## PE O-36:0

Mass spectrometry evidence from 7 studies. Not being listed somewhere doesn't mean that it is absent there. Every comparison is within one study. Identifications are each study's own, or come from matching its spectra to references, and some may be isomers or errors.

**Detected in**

liver (Mus musculus) — 2 studies
small intestine (Mus musculus) — 1 study
blood serum (Mus musculus) — 1 study
cerebral cortex (Mus musculus) — 1 study
cerebellum (Mus musculus) — 1 study
hippocampus (Mus musculus) — 1 study
hypothalamus (Mus musculus) — 1 study
medulla (Mus musculus) — 1 study
midbrain (Mus musculus) — 1 study
olfactory bulb (Mus musculus) — 1 study
pons (Mus musculus) — 1 study
thalamus (Mus musculus) — 1 study
basal ganglia (Mus musculus) — 1 study
brain (Mus musculus) — 1 study
spinal cord (Mus musculus) — 1 study
cultured cells (Trypanosoma brucei brucei) — 1 study

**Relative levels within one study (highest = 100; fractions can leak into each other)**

Mus musculus: medulla 100, pons 63, hypothalamus 62, thalamus 50, down to hippocampus 32

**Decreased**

Cre-positive (Myrf loss) vs Cre-negative, 12 weeks after tamoxifen, in spinal cord of Plp1-iCKO-Myrf mice: 4.4-fold (n=5)
Cre-positive (Myrf loss) vs Cre-negative, 18 weeks after tamoxifen, in spinal cord of Plp1-iCKO-Myrf mice: 5.3-fold (n=8)
Cre-positive (Myrf loss) vs Cre-negative, 24 weeks after tamoxifen, in spinal cord of Plp1-iCKO-Myrf mice: 4.1-fold (n=3)